aspC1 (pyridoxal phosphate-dependent aminotransferase) in Haloferax volcanii

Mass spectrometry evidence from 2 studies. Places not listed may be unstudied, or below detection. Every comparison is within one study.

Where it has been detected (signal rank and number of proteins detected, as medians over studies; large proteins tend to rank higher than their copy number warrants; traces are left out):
cultured cells; rank 440 of 2200 (1 study)

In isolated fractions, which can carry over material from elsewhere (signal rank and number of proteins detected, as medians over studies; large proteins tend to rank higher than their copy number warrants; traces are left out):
cultured cells, soluble fraction; rank 260 of 2200 (1 study)
cultured cells, membranes; rank 450 of 2200 (1 study)